**Tyr-Leu**

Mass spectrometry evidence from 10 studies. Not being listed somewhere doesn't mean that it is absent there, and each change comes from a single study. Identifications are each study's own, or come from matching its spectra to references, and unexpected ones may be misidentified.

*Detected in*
• feces (Homo sapiens): 1 study
• A549 cells (Homo sapiens): 1 study
• A549 cells (Homo sapiens with Rickettsia parkeri): 1 study
• cecal contents (Mus musculus): 1 study
• cecal contents (Mus musculus with Eggerthella lenta): 1 study
• large intestine contents (Mus musculus): 1 study
• large intestine contents (Mus musculus with Eggerthella lenta): 1 study
• small intestine contents (Mus musculus): 1 study
• small intestine contents (Mus musculus with Eggerthella lenta): 1 study
• cerebral cortex (Mus musculus): 1 study
• hepatopancreas (Palaemon serratus): 1 study
• gonad (Palaemon serratus): 1 study
• cultured cells (Veillonella parvula): 1 study
• small intestine lumen (microbial community with Homo sapiens): 1 study
• stool (microbial community with Homo sapiens): 1 study
• feces (microbial community with Homo sapiens): 1 study

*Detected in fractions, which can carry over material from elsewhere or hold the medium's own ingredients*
• cultured cells, culture medium (Veillonella parvula): 1 study

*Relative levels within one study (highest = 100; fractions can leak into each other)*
• Mus musculus: medulla 100, pons 71, basal ganglia 50, cerebral cortex 36, down to hippocampus 1

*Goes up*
• age 2 months vs birth [feces of infants and young children]: 4.9x (n=40)
• age 6 months vs birth [feces of infants and young children]: 5.6x (n=40)
• age 24 months vs birth [feces of infants and young children]: 3.3x (n=40)
• male vs female gonads [gonads of adult male Palaemon serratus prawns vs gonads of adult female Palaemon serratus prawns]: 7.4x (n=10)

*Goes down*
• 48 h vs 6 h of growth in Mega medium [anaerobic liquid cultures of Fusobacterium nucleatum (cells and medium)]: 1.7x (n=3)

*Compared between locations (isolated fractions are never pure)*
• cerebellum vs cerebral cortex, both 16 weeks old [Mus musculus]: 2.4x lower (n=16)